## E3 ubiquitin ligase RNF121 (RNF121), Homo sapiens

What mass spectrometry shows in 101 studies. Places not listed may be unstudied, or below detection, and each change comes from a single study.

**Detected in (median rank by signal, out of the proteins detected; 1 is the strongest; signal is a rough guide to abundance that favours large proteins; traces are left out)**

• bile duct  #1100 of 4600 (1 study)
• coronary artery endothelial cells  #2100 of 4800 (1 study)
• iPSC-derived midbrain progenitor cells  #2500 of 6700 (1 study)
• differentiated neural progenitor cells  #2500 of 5900 (1 study)
• PEO1 cells  #2800 of 6300 (1 study)
• OVCAR-3 cells  #3000 of 7300 (1 study)
• induced hepatocytes  #2900 of 5900 (1 study)
• Caco-2 cells  #2500 of 4200 (1 study)
• OV231 cells  #3500 of 7200 (1 study)
• D283 Med cells  #4100 of 9600 (1 study)
• SUM159PT cells  #3200 of 5600 (1 study)
• THP-1 cells  #3100 of 4800 (1 study)
• iPSC-derived cardioids  #3100 of 4600 (1 study)
• blood outgrowth endothelial cells  #4200 of 8300 (1 study)
• aortic endothelial cells  #3600 of 6100 (2 studies, 1700 to 5500)
• EA.hy926 cells  #4000 of 7900 (2 studies, 3900 to 4200)
• proximal tubular epithelial cells  #3700 of 6400 (1 study)
• kidney tubular epithelial cells  #4400 of 9200 (1 study)
• Panc-1 cells  #3900 of 6600 (3 studies, 3500 to 5300)
• articular chondrocytes  #4100 of 7200 (1 study)
• BT-20 cells  #4300 of 8100 (1 study)
• CD8+ CAR-T cells  #3900 of 6400 (1 study)
• HepG2 cells  #4300 of 7600 (2 studies, 3500 to 5000)
• jejunal enterocytes  #3800 of 6200 (1 study)
• neurons  #3700 of 5800 (1 study)
• fibroblasts  #4200 of 7300 (1 study)
• cardiac endothelial cells  #4600 of 8400 (1 study)
• A549 cells (Homo sapiens with Simian adenovirus Y25 with Severe acute respiratory syndrome coronavirus 2)  #4000 of 6400 (1 study)
• fibroblasts (Homo sapiens with Murine respirovirus)  #4300 of 7300 (1 study)
• MDA-MB-231-LM2 cells  #3700 of 5600 (1 study)
• A549 cells (Homo sapiens with Influenza B virus)  #3700 of 5300 (1 study)
• midbrain organoids  #4000 of 6300 (1 study)
• kidney endothelial cells  #4600 of 8500 (1 study)
• A549 cells  #4600 of 8100 (5 studies, 3200 to 5500)
• liver endothelial cells  #4700 of 8400 (1 study)
• MDA-MB-468 cells  #4600 of 8200 (2 studies, 3200 to 6000)
• SK-BR-3 cells  #3800 of 5600 (1 study)
• MCF7 cells  #4700 of 8400 (4 studies, 2800 to 5400)
• myocardium  #4000 of 6000 (1 study)
• MDA-MB-231 cells  #4200 of 6600 (4 studies, 2800 to 4800)
• OV81.2 cells  #4400 of 7200 (1 study)
• N/TERT-1 keratinocytes  #4400 of 6900 (1 study)
• PSN1 cells  #5000 of 8900 (1 study)
• iPSC-derived neurons  #4300 of 6600 (1 study)
• hepatic stellate cells  #4300 of 6400 (1 study)
• lung endothelial cells  #5000 of 8500 (1 study)
• U2OS cells  #4600 of 7000 (2 studies, 4200 to 5000)
• iPSC-derived macrophages  #5200 of 9100 (1 study)
• HT-1080 cells  #5200 of 8900 (1 study)
• intestinal organoid monolayers (Homo sapiens with microbial community)  #4400 of 6300 (1 study)
• HCT116 cells  #4500 of 6700 (1 study)
• brain endothelial cells  #5100 of 8500 (1 study)
• HUVEC  #5000 of 7500 (2 studies, 4400 to 5600)
• cultured cancer cells  #5300 of 8300 (1 study)
• H441 cells  #5200 of 7700 (2 studies, 5100 to 5200)
• A549 cells (Homo sapiens with Influenza A virus)  #5400 of 8600 (1 study)
• CD4+ T cells  #5200 of 7700 (2 studies, 4900 to 5500)
• KBM-7 cells  #5200 of 7500 (1 study)
• iPSC-derived neural cells  #5700 of 8300 (1 study)
• NCI-H660 cells  #6200 of 9500 (1 study)
• T-REx-293 cells  #6200 of 8900 (1 study)
• Merkel cell carcinoma xenograft tumor (Homo sapiens with Mus musculus)  #7000 of 11000 (1 study)

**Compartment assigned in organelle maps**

• golgi apparatus (UniProt gives endoplasmic reticulum)  HEK293 cells
• plasma membrane (UniProt gives endoplasmic reticulum)  A549 cells

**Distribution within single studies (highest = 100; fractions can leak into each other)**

• biliary tract cancer cell lines 100, kidney cancer cell lines 58, thyroid cancer cells 57, pleura cancer cell lines 55, down to haematopoietic and lymphoid cancer cell lines 18
• CCRF-SB cells 100, COG-LL-356h cells 84, PEER cells 76, BE-13 cells 75, down to MHH-CALL-2 cells 35

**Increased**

• riboflavin-deficient vs 1 µM riboflavin medium, 144 h [human A375 melanoma cells]: 1.6-fold (n=5)
• 3D culture vs 2D adherent culture, control shGFP cells [human A673 Ewing sarcoma cells]: 1.4-fold (n=3)
• 5 µM FRB44 vs untreated [patient-derived GNS166 glioma stem cells cultured as adherent neural stem cell cultures]: 1.7-fold (n=4)
• IFNγ vs untreated, in TAP2 knockout cells [human HAP1 TAP2 knockout cells]: 1.8-fold (n=3)
• RSL3 vs vehicle (DMSO) [human HT-1080 fibrosarcoma cells]: 1.3-fold (n=3)
• Inflachromene (5 days) vs untreated [proliferative early-passage human IMR90 lung fibroblasts]: 1.6-fold (n=3)
• DMAG-17 (3 days) vs untreated [proliferative early-passage human IMR90 lung fibroblasts]: 1.5-fold (n=3)
• day 2 vs day 0 of neuronal differentiation [H9 human embryonic stem cells differentiating into induced neurons by NGN2 induction]: 1.3-fold (n=2)
• day 6 vs day 0 of neuronal differentiation [H9 human embryonic stem cells differentiating into induced neurons by NGN2 induction]: 1.3-fold (n=2)
• day 8 vs day 0 of neuronal differentiation [H9 human embryonic stem cells differentiating into induced neurons by NGN2 induction]: 1.5-fold (n=2)
• day 10 vs day 0 of neuronal differentiation [H9 human embryonic stem cells differentiating into induced neurons by NGN2 induction]: 1.4-fold (n=2)
• day 12 vs day 0 of neuronal differentiation [H9 human embryonic stem cells differentiating into induced neurons by NGN2 induction]: 1.5-fold (n=2)
• day 7 of neuronal induction vs undifferentiated iPSCs [human iPSC-derived cells carrying doxycycline-inducible NGN2, cultured feeder-free]: 1.6-fold (n=3)
• day 14 of neuronal induction vs undifferentiated iPSCs [human iPSC-derived cells carrying doxycycline-inducible NGN2, cultured feeder-free]: 2-fold (n=3)
• day 17 of differentiation vs day 0 [human induced pluripotent stem cells differentiated into keratinocytes in culture]: 1.8-fold (n=5)
• day 7 of differentiation vs day 0 iPSCs [human Ff-I01 iPSCs differentiated into hepatocyte-like cells in 2D culture]: 1.9-fold (n=3)
• day 9 of differentiation vs day 0 iPSCs [human Ff-I01 iPSCs differentiated into hepatocyte-like cells in 2D culture]: 2.3-fold (n=3)
• day 11 of differentiation vs day 0 iPSCs [human Ff-I01 iPSCs differentiated into hepatocyte-like cells in 2D culture]: 2.5-fold (n=3)
• day 13 of differentiation vs day 0 iPSCs [human Ff-I01 iPSCs differentiated into hepatocyte-like cells in 2D culture]: 5-fold (n=3); this study has 2 more such comparisons
• imatinib-resistant ImR vs parental K562, both drug-free [human K562 chronic myeloid leukemia cells and their imatinib-resistant derivative ImR]: 1.5-fold (n=4)
• differentiation day 3 (72 h) vs proliferating myoblasts (day -1) [immortalized human KM155C25 skeletal muscle satellite cells]: 1.4-fold (n=3)
• differentiation day 4 (96 h) vs proliferating myoblasts (day -1) [immortalized human KM155C25 skeletal muscle satellite cells]: 1.6-fold (n=3)
• hepatocellular carcinoma tumor vs adjacent non-tumor tissue [liver tissue from patients with hepatocellular carcinoma]: 2.2-fold (n=124)
• compound T (48 h) vs DMSO [human LNCaP cells]: 1.6-fold (n=3)
• TGF-β1 (10 days) vs untreated [human MCF10A cells]: 1.4-fold (n=2)
• day 10 vs day 1 of differentiation, with IGF1 [primary human myotubes differentiated in culture from skeletal muscle myoblasts in serum-free medium]: 2-fold (n=4)
• day 59 duct-like organoids vs day 13 pancreatic progenitors [pancreatic cells differentiated in vitro from human embryonic stem cell line HUES8]: 1.6-fold (n=3)
• late-stage vs early-stage model [bioprinted 3D vascularized placenta barrier tissue models made from primary human trophoblasts and stroma cells]: quantified only in Late primary (n=3)
• differentiation for 10 days vs undifferentiated, wild type [human SH-SY5Y neuroblastoma cells]: 2.2-fold (n=3)

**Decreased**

• nsp15 H235A EndoU mutant vs wild-type SARS-CoV-2 (48 h) [human stem cell-derived lung alveolar type II epithelial cells]: 2.4-fold (n=3)
• SARS-CoV-2 infection vs mock [primary human brain astrocytes cultured from healthy cortical tissue]: 1.5-fold (n=3)
• HIV-1 and SARS-CoV-2 co-infection vs mock [primary human brain astrocytes cultured from healthy cortical tissue]: 1.9-fold (n=3)
• PRMT6 knockout vs none, both in JMJD5 knockout cells [human HepG2 cells]: 2-fold (n=3)

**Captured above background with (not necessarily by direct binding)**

• CAR-BirA BioID vs control construct [streptavidin pull-downs from human 16HBE bronchial epithelial cells]: quantified only in CAR-BirA (n=4)
• CD9-TurboID vs cytosolic TurboID, 30 min biotin [streptavidin pull-downs of biotinylated proteins from CD9-knockout human A549 lung epithelial cells]: 14-fold (n=3)
• CD9-TurboID vs cytosolic TurboID, 60 min biotin [streptavidin pull-downs of biotinylated proteins from CD9-knockout human A549 lung epithelial cells]: 20-fold (n=3)
• CD9-TurboID vs cytosolic TurboID, 240 min biotin [streptavidin pull-downs of biotinylated proteins from CD9-knockout human A549 lung epithelial cells]: 15-fold (n=3)
• biotin labeling vs no biotin, both after bafilomycin A1 pretreatment [streptavidin pull-downs from human cells expressing miniTurbo-OPTN-GFP]: 4.3-fold (n=4)
• x-alk-TA probe with UV vs without UV [neutravidin pull-downs of clicked probe-labeled proteins from human epithelial cancer cells]: quantified only in x-alk-TA UV (n=4)
• wild-type envelope pull-down vs control pull-down [anti-FLAG pull-downs from human HaCaT keratinocytes expressing FLAG-tagged dengue virus envelope protein]: 11-fold (n=3)
• E273T envelope pull-down vs control pull-down [anti-FLAG pull-downs from human HaCaT keratinocytes expressing FLAG-tagged dengue virus envelope protein]: 15-fold (n=3)
• TurboID-CFTR WT pull-down vs non-transfected cells [streptavidin pull-downs of biotinylated proteins from human HEK293 cells]: quantified only in TurboID-CFTR WT (n=4)
• TurboID-TMEM192 vs cytosolic TurboID-NES, both after starvation and replenishment [streptavidin pull-downs of biotinylated proteins from human Flp-In T-REx 293 cells expressing TurboID fusions]: 11-fold (n=3)
• TOMM22-FLAG pull-down vs empty vector pull-down [anti-FLAG pull-downs from mitochondria of human HEK293T cells]: quantified only in TOMM22-FLAG (n=4)
• mEGFP-SEC22B pull-down vs mEGFP alone pull-down [GFP-Trap pull-downs from lentivirally transduced human HUVECs]: quantified only in SEC22B-GFP (n=3)
• Kv1.3-TurboID fusion pull-down vs non-TurboID control pull-down [streptavidin pull-downs of biotinylated proteins from human Jurkat T cells]: quantified only in Kv1.3-TurboID (n=3)
• APH1A-miniTurbo pull-down vs GFP-miniTurbo, both DMSO [streptavidin pull-downs of miniTurbo proximity labelling in human KBM7 cells]: 2.4-fold (n=3)
• IFNAR1-TurboID vs Lyn11-GFP-TurboID, no IFN-α2 [streptavidin pull-downs of biotinylated proteins from human MRC-5/hTERT lung fibroblasts expressing TurboID fusions]: 9.3-fold (n=2)
• IFNAR1-TurboID vs Lyn11-GFP-TurboID, both with IFN-α2 for 20 min [streptavidin pull-downs of biotinylated proteins from human MRC-5/hTERT lung fibroblasts expressing TurboID fusions]: 14-fold (n=3)
• IFNAR1-TurboID vs Lyn11-GFP-TurboID, both with IFN-α2 for 60 min [streptavidin pull-downs of biotinylated proteins from human MRC-5/hTERT lung fibroblasts expressing TurboID fusions]: 3.5-fold (n=3)
• HILPDA-TurboID pull-down vs NES-TurboID pull-down [streptavidin pull-downs from human RCC4 clear cell renal carcinoma cells expressing TurboID fusions]: 11-fold (n=2)

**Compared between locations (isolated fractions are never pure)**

• late vs early endosomes, infected without amphotericin B [Homo sapiens A549 cells]: 5-fold lower (n=3)
• membrane/organelle fraction vs cytosol, resting cells [Homo sapiens CD4+ T cells]: 3.4-fold higher (n=3)